Mouse gastrocnemius muscle metabolites under ketamine anesthesia versus after cervical dislocation

Fasted adult male C57BL/6J mice were either anesthetized with ketamine, an NMDA receptor antagonist, while gastrocnemius muscle was removed, or killed by cervical dislocation before dissection. Tissue was frozen within minutes, and polar metabolites were measured by HILIC LC-MS in negative mode.

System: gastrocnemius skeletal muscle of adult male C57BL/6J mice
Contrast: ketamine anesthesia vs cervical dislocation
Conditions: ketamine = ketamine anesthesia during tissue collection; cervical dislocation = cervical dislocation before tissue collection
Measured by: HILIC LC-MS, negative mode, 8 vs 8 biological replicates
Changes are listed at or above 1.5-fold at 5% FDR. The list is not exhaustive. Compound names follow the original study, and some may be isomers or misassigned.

Of 64 compounds tested, 4 were higher and 7 lower in “ketamine” than in “cervical dislocation”.

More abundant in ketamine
Citric acid: 1.9×; Phosphocreatine: 1.7×; Oleic acid: 1.7×; Palmitic acid: 1.5×.

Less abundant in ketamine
Glycerol 3-phosphate: 8.4×; Succinic acid: 4.9×; Lactic acid: 4.8×; Hexose phosphate: 4.3×; Alanine: 1.6×; Acetoacetic acid: 1.6×; Malic acid: 1.6×.

Glycerol 3-phosphate, succinate, lactate and hexose phosphate are several-fold lower and phosphocreatine and citrate higher under ketamine. This is mostly the signature of anaerobic metabolism in muscle left without circulation after dislocation, and it is shared with isoflurane and pentobarbital anesthesia.